**CTHT_0061820 – CTLH domain-containing protein in Chaetomium thermophilum**

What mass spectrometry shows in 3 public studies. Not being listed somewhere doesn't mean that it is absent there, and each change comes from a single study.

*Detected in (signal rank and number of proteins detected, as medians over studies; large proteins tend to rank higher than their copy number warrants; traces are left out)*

• mycelium; rank 830 of 3700 (1 study)
• cultured cells; rank 1100 of 5000 (1 study)

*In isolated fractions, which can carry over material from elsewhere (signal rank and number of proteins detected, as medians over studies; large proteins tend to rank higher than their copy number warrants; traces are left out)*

• cultured cells, high-molecular-weight SEC fractions; rank 570 of 3000 (1 study)